**P0504D03.30-1 (Trafficking protein particle complex subunit) in Oryza sativa**

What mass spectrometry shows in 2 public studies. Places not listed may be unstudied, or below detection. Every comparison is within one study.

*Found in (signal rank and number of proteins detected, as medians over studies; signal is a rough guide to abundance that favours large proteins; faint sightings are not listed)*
• leaf; no. 3300 of 7700 (2 studies, 2400 to 4200)
• seed; no. 3300 of 6000 (1 study)

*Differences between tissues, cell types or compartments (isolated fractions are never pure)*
• seed vs leaf, in Oryza sativa: 1.8× lower (n=3)